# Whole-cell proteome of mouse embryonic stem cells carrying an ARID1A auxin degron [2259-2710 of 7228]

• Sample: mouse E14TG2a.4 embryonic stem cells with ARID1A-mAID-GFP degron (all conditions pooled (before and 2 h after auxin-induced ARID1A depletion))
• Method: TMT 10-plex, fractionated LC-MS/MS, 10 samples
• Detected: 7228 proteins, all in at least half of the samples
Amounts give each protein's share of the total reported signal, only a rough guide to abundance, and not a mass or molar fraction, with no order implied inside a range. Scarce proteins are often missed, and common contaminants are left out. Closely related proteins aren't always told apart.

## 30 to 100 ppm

| gene | protein name |
| --- | --- |
| Aarsd1 | Alanyl-tRNA editing protein Aarsd1 |
| Aasdhppt | L-aminoadipate-semialdehyde dehydrogenase-phosphopantetheinyl transferase |
| Abcf3 | ATP-binding cassette sub-family F member 3 |
| Actr8 | Actin-related protein 8 |
| Add1 | Alpha-adducin |
| Ahcyl1 | S-adenosylhomocysteine hydrolase-like protein 1 |
| Ak4 | Adenylate kinase 4, mitochondrial |
| Akap9 | A-kinase anchor protein 9 |
| Aldh3a2 | Aldehyde dehydrogenase family 3 member A2 |
| Aldh6a1 | Methylmalonate-semialdehyde/malonate-semialdehyde dehydrogenase [acylating], mitochondrial |
| Anapc2 | Anaphase-promoting complex subunit 2 |
| Anapc7 | Anaphase-promoting complex subunit 7 |
| Ankmy2 | Ankyrin repeat and MYND domain-containing protein 2 |
| Apaf1 | Apoptotic protease-activating factor 1 |
| Apool | MICOS complex subunit Mic27 |
| Arhgap12 | Rho GTPase-activating protein 12 |
| Arhgef7 | Rho guanine nucleotide exchange factor 7 |
| Arid2 | AT-rich interactive domain-containing protein 2 |
| Arid4a | AT-rich interactive domain-containing protein 4A |
| Arpc1a | Actin-related protein 2/3 complex subunit 1A |
| Arpc4 | Actin-related protein 2/3 complex subunit 4 |
| Asf1a | Histone chaperone ASF1A |
| Asrgl1 | Isoaspartyl peptidase/L-asparaginase |
| Atf1 | Cyclic AMP-dependent transcription factor ATF-1 |
| Atl3 | Atlastin-3 |
| Atr | Serine/threonine-protein kinase ATR |
| Bag3 | BAG family molecular chaperone regulator 3 |
| Bag4 | BAG family molecular chaperone regulator 4 |
| Baiap2 | BAR/IMD domain-containing adapter protein 2 |
| Bend3 | BEN domain-containing protein 3 |
| Bicral | BRD4-interacting chromatin-remodeling complex-associated protein-like |
| Blm | RecQ-like DNA helicase BLM |
| Brat1 | Integrator complex assembly factor BRAT1 |
| Brd3 | Bromodomain-containing protein 3 |
| Brd8 | Bromodomain-containing protein 8 |
| Brox | BRO1 domain-containing protein BROX |
| Camsap1 | Calmodulin-regulated spectrin-associated protein 1 |
| Capza1 | F-actin-capping protein subunit alpha-1 |
| Cbr3 | Carbonyl reductase [NADPH] 3 |
| Cbx1 | Chromobox protein homolog 1 |
| Cdc123 | Translation initiation factor eIF2 assembly protein |
| Cdca2 | Cell division cycle-associated protein 2 |
| Cdca5 | Sororin |
| Cdk9 | Cyclin-dependent kinase 9 |
| Cdkn2aip | CDKN2A-interacting protein |
| Cds2 | Phosphatidate cytidylyltransferase 2 |
| Cert1 | Ceramide transfer protein |
| Cggbp1 | CGG triplet repeat-binding protein 1 |
| Chlsn | Cholesin |
| Cks2 | Cyclin-dependent kinases regulatory subunit 2 |
| Clpb | Mitochondrial disaggregase |
| Cmas | N-acylneuraminate cytidylyltransferase |
| Cntrl | Centriolin |
| Cog1 | Conserved oligomeric Golgi complex subunit 1 |
| Col18a1 | Collagen alpha-1(XVIII) chain |
| Copz1 | Coatomer subunit zeta-1 |
| Cpne3 | Copine-3 |
| Cpsf4 | Cleavage and polyadenylation specificity factor subunit 4 |
| Cpt2 | Carnitine O-palmitoyltransferase 2, mitochondrial |
| Crocc | Rootletin |
| Crtap | Cartilage-associated protein |
| Cryz | Quinone oxidoreductase |
| Ctdspl2 | CTD small phosphatase-like protein 2 |
| Ctps2 | CTP synthase 2 |
| Ctsz | Cathepsin Z |
| Cubn | Cubilin |
| Cwf19l2 | CWF19-like protein 2 |
| Cyb5b | Cytochrome b5 type B |
| Cyp51a1 | Lanosterol 14-alpha demethylase |
| Dag1 | Dystroglycan 1 |
| Dars2 | Aspartate--tRNA ligase, mitochondrial |
| Dcaf7 | DDB1- and CUL4-associated factor 7 |
| Dctn5 | Dynactin subunit 5 |
| Ddah1 | N(G),N(G)-dimethylarginine dimethylaminohydrolase 1 |
| Ddhd2 | Triacylglycerol hydrolase DDHD2 |
| Dennd4c | DENN domain-containing protein 4C |
| Dera | Deoxyribose-phosphate aldolase |
| Dffa | DNA fragmentation factor subunit alpha |
| Dgcr8 | Microprocessor complex subunit DGCR8 |
| Dhrs4 | Dehydrogenase/reductase SDR family member 4 |
| Dhrs7b | Dehydrogenase/reductase SDR family member 7B |
| Dip2b | Disco-interacting protein 2 homolog B |
| Dmap1 | DNA methyltransferase 1-associated protein 1 |
| Dnajb1 | DnaJ homolog subfamily B member 1 |
| Dnajc19 | Mitochondrial import inner membrane translocase subunit TIM14 |
| Dnajc3 | DnaJ homolog subfamily C member 3 |
| Dock1 | Dedicator of cytokinesis protein 1 |
| Dohh | Deoxyhypusine hydroxylase |
| Dpf2 | Zinc finger protein ubi-d4 |
| Dppa2 | Developmental pluripotency-associated protein 2 |
| Echdc2 | Enoyl-CoA hydratase domain-containing protein 2, mitochondrial |
| Ecsit | Evolutionarily conserved signaling intermediate in Toll pathway, mitochondrial |
| Eef1e1 | Eukaryotic translation elongation factor 1 epsilon-1 |
| Efl1 | Elongation factor-like GTPase 1 |
| Ehd4 | EH domain-containing protein 4 |
| Eif4e2 | Eukaryotic translation initiation factor 4E type 2 |
| Emd | Emerin |
| Eml2 | Echinoderm microtubule-associated protein-like 2 |
| Enox1 | Ecto-NOX disulfide-thiol exchanger 1 |
| Enpp3 | Ectonucleotide pyrophosphatase/phosphodiesterase family member 3 |
| Ephx1 | Epoxide hydrolase 1 |
| Eppk1 | Epiplakin |
| Eps15 | Epidermal growth factor receptor substrate 15 |
| Eps8 | Epidermal growth factor receptor kinase substrate 8 |
| Ercc6l | DNA excision repair protein ERCC-6-like |
| Ero1a | ERO1-like protein alpha |
| Exoc1 | Exocyst complex component 1 |
| Exoc2 | Exocyst complex component 2 |
| Exosc1 | Exosome complex component CSL4 |
| Exosc2 | Exosome complex component RRP4 |
| Exosc5 | Exosome complex component RRP46 |
| Exosc6 | Exosome complex component MTR3 |
| Exosc8 | Exosome complex component RRP43 |
| Fabp5 | Fatty acid-binding protein 5 |
| Faf2 | FAS-associated factor 2 |
| Faim | Fas apoptotic inhibitory molecule 1 |
| Fam25a | Protein FAM25A |
| Fancd2 | Fanconi anemia group D2 protein homolog |
| Far1 | Fatty acyl-CoA reductase 1 |
| Fignl1 | Fidgetin-like protein 1 |
| Fis1 | Mitochondrial fission 1 protein |
| Fkbp6 | Inactive peptidyl-prolyl cis-trans isomerase FKBP6 |
| Fn1 | Fibronectin |
| Fntb | Protein farnesyltransferase subunit beta |
| FRRS1 | Ferric-chelate reductase 1 |
| Gabarapl2 | Gamma-aminobutyric acid receptor-associated protein-like 2 |
| Galk2 | N-acetylgalactosamine kinase |
| Gcdh | Glutaryl-CoA dehydrogenase, mitochondrial |
| Gclm | Glutamate--cysteine ligase regulatory subunit |
| Gfm2 | Ribosome-releasing factor 2, mitochondrial |
| Gins2 | DNA replication complex GINS protein PSF2 |
| Gins4 | DNA replication complex GINS protein SLD5 |
| Gk | Glycerol kinase |
| Glrx5 | Glutaredoxin-related protein 5, mitochondrial |
| Gls | Glutaminase kidney isoform, mitochondrial |
| Glul | Glutamine synthetase |
| Gmppb | Mannose-1-phosphate guanylyltransferase catalytic subunit beta |
| Gne | Bifunctional UDP-N-acetylglucosamine 2-epimerase/N-acetylmannosamine kinase |
| Gnl1 | Guanine nucleotide-binding protein-like 1 |
| Gnpat | Dihydroxyacetone phosphate acyltransferase |
| Golga2 | Golgin subfamily A member 2 |
| Golga5 | Golgin subfamily A member 5 |
| Gon4l | GON-4-like protein |
| Gpatch4 | G patch domain-containing protein 4 |
| Gpd1l | Glycerol-3-phosphate dehydrogenase 1-like protein |
| Grsf1 | G-rich sequence factor 1 |
| Gstm1 | Glutathione S-transferase Mu 1 |
| Gtf2a2 | Transcription initiation factor IIA subunit 2 |
| Gtf2b | Transcription initiation factor IIB |
| Gtf2h1 | General transcription factor IIH subunit 1 |
| Gtf2h4 | General transcription factor IIH subunit 4 |
| Gtf3c2 | General transcription factor 3C polypeptide 2 |
| Haus5 | HAUS augmin-like complex subunit 5 |
| Haus7 | HAUS augmin-like complex subunit 7 |
| Hexa | Beta-hexosaminidase subunit alpha |
| Hmgcl | Hydroxymethylglutaryl-CoA lyase, mitochondrial |
| Hmox2 | Heme oxygenase 2 |
| Hspbp1 | Hsp70-binding protein 1 |
| Igbp1 | Immunoglobulin-binding protein 1 |
| Ilkap | Integrin-linked kinase-associated serine/threonine phosphatase 2C |
| Ino80 | Chromatin-remodeling ATPase INO80 |
| Ints12 | Integrator complex subunit 12 |
| Ints2 | Integrator complex subunit 2 |
| Ints5 | Integrator complex subunit 5 |
| Ipo8 | Importin-8 |
| Isoc1 | Isochorismatase domain-containing protein 1 |
| Ist1 | IST1 homolog |
| Ivns1abp | Influenza virus NS1A-binding protein homolog |
| Jpt1 | Jupiter microtubule associated homolog 1 |
| Jup | Junction plakoglobin |
| Kat6b | Histone acetyltransferase KAT6B |
| Kat8 | Histone acetyltransferase KAT8 |
| Khdc3 | KH domain-containing protein 3 |
| Klhdc4 | Kelch domain-containing protein 4 |
| Kmt2b | Histone-lysine N-methyltransferase 2B |
| Kmt2d | Histone-lysine N-methyltransferase 2D |
| Kpna4 | Importin subunit alpha-3 |
| Krt18 | Keratin, type I cytoskeletal 18 |
| Lamtor1 | Ragulator complex protein LAMTOR1 |
| Lemd3 | Inner nuclear membrane protein Man1 |
| Lman2 | Vesicular integral-membrane protein VIP36 |
| Lnpk | Endoplasmic reticulum junction formation protein lunapark |
| Lrch2 | Leucine-rich repeat and calponin homology domain-containing protein 2 |
| Lrrc57 | Leucine-rich repeat-containing protein 57 |
| Lsm14b | Protein LSM14 homolog B |
| Lsm5 | U6 snRNA-associated Sm-like protein LSm5 |
| Lss | Lanosterol synthase |
| Lypla2 | Acyl-protein thioesterase 2 |
| Macroh2a1 | Core histone macro-H2A.1 |
| Map2k4 | Dual specificity mitogen-activated protein kinase kinase 4 |
| Mapk14 | Mitogen-activated protein kinase 14 |
| Mapk15 | Mitogen-activated protein kinase 15 |
| Mapk3 | Mitogen-activated protein kinase 3 |
| Mastl | Serine/threonine-protein kinase greatwall |
| Mcts2 | Malignant T-cell-amplified sequence 2 |
| Med1 | Mediator of RNA polymerase II transcription subunit 1 |
| Med17 | Mediator of RNA polymerase II transcription subunit 17 |
| Med18 | Mediator of RNA polymerase II transcription subunit 18 |
| Med8 | Mediator of RNA polymerase II transcription subunit 8 |
| Memo1 | Protein MEMO1 |
| Mepce | 7SK snRNA methylphosphate capping enzyme |
| Mesd | LRP chaperone MESD |
| Mfn1 | Mitofusin-1 |
| Mia2 | Melanoma inhibitory activity protein 2 |
| Mical1 | [F-actin]-monooxygenase MICAL1 |
| Mkrn1 | E3 ubiquitin-protein ligase makorin-1 |
| Morf4l2 | Mortality factor 4-like protein 2 |
| Mpp1 | 55 kDa erythrocyte membrane protein |
| Mrpl1 | Large ribosomal subunit protein uL1m |
| Mrpl12 | Large ribosomal subunit protein bL12m |
| Mrpl21 | Large ribosomal subunit protein bL21m |
| Mrpl27 | Large ribosomal subunit protein bL27m |
| Mrpl30 | Large ribosomal subunit protein uL30m |
| Mrps17 | Small ribosomal subunit protein uS17m |
| Mrps35 | Small ribosomal subunit protein mS35 |
| Mrps7 | Small ribosomal subunit protein uS7m |
| Msi2 | RNA-binding protein Musashi homolog 2 |
| Msmo1 | Methylsterol monooxygenase 1 |
| Mt2 | Metallothionein-2 |
| Mtatp8 | ATP synthase F(0) complex subunit 8 |
| Mtpap | Poly(A) RNA polymerase, mitochondrial |
| Mtr | Methionine synthase |
| Mybl2 | Myb-related protein B |
| Mycbp2 | E3 ubiquitin-protein ligase MYCBP2 |
| Mydgf | Myeloid-derived growth factor |
| Myo9b | Unconventional myosin-IXb |
| Naf1 | H/ACA ribonucleoprotein complex non-core subunit NAF1 |
| Nbn | Nibrin |
| Ncapd3 | Condensin-2 complex subunit D3 |
| Ncapg2 | Condensin-2 complex subunit G2 |
| Ncoa5 | Nuclear receptor coactivator 5 |
| Ndufa5 | NADH dehydrogenase [ubiquinone] 1 alpha subcomplex subunit 5 |
| Ndufab1 | Acyl carrier protein, mitochondrial |
| Ndufaf1 | Complex I intermediate-associated protein 30, mitochondrial |
| Ndufaf2 | NADH dehydrogenase [ubiquinone] 1 alpha subcomplex assembly factor 2 |
| Ndufb10 | NADH dehydrogenase [ubiquinone] 1 beta subcomplex subunit 10 |
| Ndufb11 | NADH dehydrogenase [ubiquinone] 1 beta subcomplex subunit 11, mitochondrial |
| Ndufb4 | NADH dehydrogenase [ubiquinone] 1 beta subcomplex subunit 4 |
| Ndufs4 | NADH dehydrogenase [ubiquinone] iron-sulfur protein 4, mitochondrial |
| Ndufs7 | NADH dehydrogenase [ubiquinone] iron-sulfur protein 7, mitochondrial |
| Nedd4l | E3 ubiquitin-protein ligase NEDD4-like |
| Nelfe | Negative elongation factor E |
| Nfx1 | Transcriptional repressor NF-X1 |
| Nhlrc2 | NHL repeat-containing protein 2 |
| Niban2 | Protein Niban 2 |
| Nid1 | Nidogen-1 |
| Nipsnap3b | Protein NipSnap homolog 3B |
| Nptn | Neuroplastin |
| Nqo1 | NAD(P)H dehydrogenase [quinone] 1 |
| Nqo2 | Ribosyldihydronicotinamide dehydrogenase [quinone] |
| Nrbp1 | Nuclear receptor-binding protein |
| Nsmce2 | E3 SUMO-protein ligase NSE2 |
| Nsmce3 | Non-structural maintenance of chromosomes element 3 homolog |
| Ntan1 | Protein N-terminal asparagine amidohydrolase |
| Nudt4 | Diphosphoinositol polyphosphate phosphohydrolase 2 |
| Nuf2 | Kinetochore protein Nuf2 |
| Nup210 | Nuclear pore membrane glycoprotein 210 |
| Nup58 | Nucleoporin p58/p45 |
| Nusap1 | Nucleolar and spindle-associated protein 1 |
| Osbp | Oxysterol-binding protein 1 |
| Osbpl11 | Oxysterol-binding protein-related protein 11 |
| Osbpl9 | Oxysterol-binding protein-related protein 9 |
| Oxa1l | Mitochondrial inner membrane protein OXA1L |
| Oxct1 | Succinyl-CoA:3-ketoacid coenzyme A transferase 1, mitochondrial |
| Paip2 | Polyadenylate-binding protein-interacting protein 2 |
| Pakap | PALM2-AKAP2 fusion protein |
| Pan3 | PAN2-PAN3 deadenylation complex subunit Pan3 |
| Parg | Poly(ADP-ribose) glycohydrolase |
| Pask | PAS domain-containing serine/threonine-protein kinase |
| Paxbp1 | PAX3- and PAX7-binding protein 1 |
| Pdcd10 | Programmed cell death protein 10 |
| Pdia5 | Protein disulfide-isomerase A5 |
| Pdk3 | [Pyruvate dehydrogenase (acetyl-transferring)] kinase isozyme 3, mitochondrial |
| Pecr | Peroxisomal trans-2-enoyl-CoA reductase |
| Pex1 | Peroxisomal ATPase PEX1 |
| Pex14 | Peroxisomal membrane protein PEX14 |
| Pex19 | Peroxisomal biogenesis factor 19 |
| Pgam5 | Serine/threonine-protein phosphatase PGAM5, mitochondrial |
| Phc1 | Polyhomeotic-like protein 1 |
| Pik3c3 | Phosphatidylinositol 3-kinase catalytic subunit type 3 |
| Pip4k2c | Phosphatidylinositol 5-phosphate 4-kinase type-2 gamma |
| Pipox | Peroxisomal sarcosine oxidase |
| Plaat3 | Phospholipase A and acyltransferase 3 |
| Plcg2 | 1-phosphatidylinositol 4,5-bisphosphate phosphodiesterase gamma-2 |
| Plin2 | Perilipin-2 |
| Plod2 | Procollagen-lysine,2-oxoglutarate 5-dioxygenase 2 |
| Plxnb2 | Plexin-B2 |
| Pmm2 | Phosphomannomutase 2 |
| Pmvk | Phosphomevalonate kinase |
| Pno1 | RNA-binding protein PNO1 |
| Pnpla6 | Patatin-like phospholipase domain-containing protein 6 |
| Pold3 | DNA polymerase delta subunit 3 |
| Polr1d | DNA-directed RNA polymerases I and III subunit RPAC2 |
| Polr1g | DNA-directed RNA polymerase I subunit RPA34 |
| Polr2g | DNA-directed RNA polymerase II subunit RPB7 |
| Polr3c | DNA-directed RNA polymerase III subunit RPC3 |
| Pom121 | Nuclear envelope pore membrane protein POM 121 |
| Ppif | Peptidyl-prolyl cis-trans isomerase F, mitochondrial |
| Ppip5k2 | Inositol hexakisphosphate and diphosphoinositol-pentakisphosphate kinase 2 |
| Ppp2r5c | Serine/threonine-protein phosphatase 2A 56 kDa regulatory subunit gamma isoform |
| Ppp4c | Serine/threonine-protein phosphatase 4 catalytic subunit |
| Prkag1 | 5'-AMP-activated protein kinase subunit gamma-1 |
| Prkci | Protein kinase C iota type |
| Prpf38b | Pre-mRNA-splicing factor 38B |
| Prrc2b | Protein PRRC2B |
| Prxl2a | Peroxiredoxin-like 2A |
| Psmc3ip | Homologous-pairing protein 2 homolog |
| Psme3ip1 | PSME3-interacting protein |
| Psrc1 | Proline/serine-rich coiled-coil protein 1 |
| Ptbp2 | Polypyrimidine tract-binding protein 2 |
| Ptpn1 | Tyrosine-protein phosphatase non-receptor type 1 |
| Pum2 | Pumilio homolog 2 |
| Purb | Transcriptional regulator protein Pur-beta |
| Pus10 | tRNA pseudouridine synthase Pus10 |
| Pxn | Paxillin |
| Pygb | Glycogen phosphorylase, brain form |
| Rab35 | Ras-related protein Rab-35 |
| Rab9a | Ras-related protein Rab-9A |
| Rabep1 | Rab GTPase-binding effector protein 1 |
| Rbm5 | RNA-binding protein 5 |
| Renbp | N-acylglucosamine 2-epimerase |
| Reps1 | RalBP1-associated Eps domain-containing protein 1 |
| Rest | RE1-silencing transcription factor |
| Rexo2 | Oligoribonuclease, mitochondrial |
| Rictor | Rapamycin-insensitive companion of mTOR |
| Riok1 | Serine/threonine-protein kinase RIO1 |
| Riok3 | Serine/threonine-protein kinase RIO3 |
| Rnf114 | E3 ubiquitin-protein ligase RNF114 |
| Rnf20 | E3 ubiquitin-protein ligase BRE1A |
| Rngtt | mRNA-capping enzyme |
| Rock2 | Rho-associated protein kinase 2 |
| Rpf1 | Ribosome production factor 1 |
| Rpl35 | Large ribosomal subunit protein uL29 |
| Rpl38 | Large ribosomal subunit protein eL38 |
| Rpp25 | Ribonuclease P protein subunit p25 |
| Rprd1a | Regulation of nuclear pre-mRNA domain-containing protein 1A |
| Rprd2 | Regulation of nuclear pre-mRNA domain-containing protein 2 |
| Rps19bp1 | Active regulator of SIRT1 |
| Rybp | RING1 and YY1-binding protein |
| S100a11 | Protein S100-A11 |
| Sall1 | Sal-like protein 1 |
| Sap130 | Histone deacetylase complex subunit SAP130 |
| Sap30 | Histone deacetylase complex subunit SAP30 |
| Scaf4 | SR-related and CTD-associated factor 4 |
| Scaf8 | SR-related and CTD-associated factor 8 |
| Scamp3 | Secretory carrier-associated membrane protein 3 |
| Sco1 | Protein SCO1 homolog, mitochondrial |
| Scyl1 | N-terminal kinase-like protein |
| Sdf2l1 | Stromal cell-derived factor 2-like protein 1 |
| Sec11a | Signal peptidase complex catalytic subunit SEC11A |
| Sec23a | Protein transport protein Sec23A |
| Sec61a1 | Protein transport protein Sec61 subunit alpha isoform 1 |
| Sephs1 | Selenide, water dikinase 1 |
| Sepsecs | O-phosphoseryl-tRNA(Sec) selenium transferase |
| Shcbp1 | SHC SH2 domain-binding protein 1 |
| Ska3 | SKA complex subunit 3 |
| Slc12a2 | Solute carrier family 12 member 2 |
| Slc25a31 | ADP/ATP translocase 4 |
| Slc38a4 | Sodium-coupled neutral amino acid transporter 4 |
| Slirp | SRA stem-loop-interacting RNA-binding protein, mitochondrial |
| Slmap | Sarcolemmal membrane-associated protein |
| Slu7 | Pre-mRNA-splicing factor SLU7 |
| Smad4 | Mothers against decapentaplegic homolog 4 |
| Smap1 | Stromal membrane-associated protein 1 |
| Smg1 | Serine/threonine-protein kinase SMG1 |
| Smndc1 | Survival of motor neuron-related-splicing factor 30 |
| Smyd5 | Protein-lysine N-trimethyltransferase SMYD5 |
| Snrpe | Small nuclear ribonucleoprotein E |
| Snrpg | Small nuclear ribonucleoprotein G |
| Snx1 | Sorting nexin-1 |
| Snx27 | Sorting nexin-27 |
| Snx3 | Sorting nexin-3 |
| Snx6 | Sorting nexin-6 |
| Spag5 | Sperm-associated antigen 5 |
| Spats2 | Spermatogenesis-associated serine-rich protein 2 |
| Spcs2 | Signal peptidase complex subunit 2 |
| Spen | Msx2-interacting protein |
| Sptlc1 | Serine palmitoyltransferase 1 |
| Sptlc2 | Serine palmitoyltransferase 2 |
| Srfbp1 | Serum response factor-binding protein 1 |
| Srgap2 | SLIT-ROBO Rho GTPase-activating protein 2 |
| Sri | Sorcin |
| Srprb | Signal recognition particle receptor subunit beta |
| Ssr1 | Translocon-associated protein subunit alpha |
| Stag2 | Cohesin subunit SA-2 |
| Stau1 | Double-stranded RNA-binding protein Staufen homolog 1 |
| Strn3 | Striatin-3 |
| Sugp1 | SURP and G-patch domain-containing protein 1 |
| Syk | Tyrosine-protein kinase SYK |
| Tacc2 | Transforming acidic coiled-coil-containing protein 2 |
| Taf1 | Transcription initiation factor TFIID subunit 1 |
| Taf2 | Transcription initiation factor TFIID subunit 2 |
| Tanc1 | Protein TANC1 |
| Tango6 | Transport and Golgi organization protein 6 homolog |
| Taok1 | Serine/threonine-protein kinase TAO1 |
| Tax1bp1 | Tax1-binding protein 1 homolog |
| Tbl2 | Transducin beta-like protein 2 |
| Tent4b | Terminal nucleotidyltransferase 4B |
| Terf1 | Telomeric repeat-binding factor 1 |
| Tet2 | Methylcytosine dioxygenase TET2 |
| Tfcp2l1 | Transcription factor CP2-like protein 1 |
| Tfip11 | Tuftelin-interacting protein 11 |
| Thg1l | Probable tRNA(His) guanylyltransferase |
| Thoc6 | THO complex subunit 6 homolog |
| Timm8b | Mitochondrial import inner membrane translocase subunit Tim8 B |
| Tlk2 | Serine/threonine-protein kinase tousled-like 2 |
| Tm9sf2 | Transmembrane 9 superfamily member 2 |
| Tmed2 | Transmembrane emp24 domain-containing protein 2 |
| Tmem11 | Transmembrane protein 11, mitochondrial |
| Tmem209 | Transmembrane protein 209 |
| Tmod3 | Tropomodulin-3 |
| Tmx2 | Thioredoxin-related transmembrane protein 2 |
| Tmx3 | Protein disulfide-isomerase TMX3 |
| Tnks1bp1 | 182 kDa tankyrase-1-binding protein |
| Tnrc6b | Trinucleotide repeat-containing gene 6B protein |
| Tor1aip2 | Torsin-1A-interacting protein 2 |
| Tpp1 | Tripeptidyl-peptidase 1 |
| Trappc11 | Trafficking protein particle complex subunit 11 |
| Triobp | TRIO and F-actin-binding protein |
| Tsg101 | Tumor susceptibility gene 101 protein |
| Ttc39b | Tetratricopeptide repeat protein 39B |
| Ttc5 | Tetratricopeptide repeat protein 5 |
| Tuba1c | Tubulin alpha-1C chain |
| Tuba4a | Tubulin alpha-4A chain |
| Tubgcp2 | Gamma-tubulin complex component 2 |
| Tut1 | Speckle targeted PIP5K1A-regulated poly(A) polymerase |
| Twf1 | Twinfilin-1 |
| Ubfd1 | Ubiquitin domain-containing protein UBFD1 |
| Ubr1 | E3 ubiquitin-protein ligase UBR1 |
| Uck2 | Uridine-cytidine kinase 2 |
| Uqcr10 | Cytochrome b-c1 complex subunit 9 |
| Uri1 | Unconventional prefoldin RPB5 interactor |
| Wdr11 | WD repeat-containing protein 11 |
| Wdr26 | WD repeat-containing protein 26 |
| Wdr62 | WD repeat-containing protein 62 |
| Wdr70 | WD repeat-containing protein 70 |
| Wnk3 | Serine/threonine-protein kinase WNK3 |
| Yap1 | Transcriptional coactivator YAP1 |
| Yars2 | Tyrosine--tRNA ligase, mitochondrial |
| Zc3h4 | Zinc finger CCCH domain-containing protein 4 |
| Zfp292 | Zinc finger protein 292 |
| Zmat2 | Zinc finger matrin-type protein 2 |
| Zmpste24 | CAAX prenyl protease 1 homolog |
| Zmym3 | Zinc finger MYM-type protein 3 |
| Znf219 | Zinc finger protein 219 |
| Znf330 | Zinc finger protein 330 |
| Znf423 | Zinc finger protein 423 |
| Znf451 | E3 SUMO-protein ligase ZNF451 |
| Znf568 | Zinc finger protein 568 |
| Znf830 | Zinc finger protein 830 |
| Zng1 | Zinc-regulated GTPase metalloprotein activator 1 |
| Znrd2 | Protein ZNRD2 |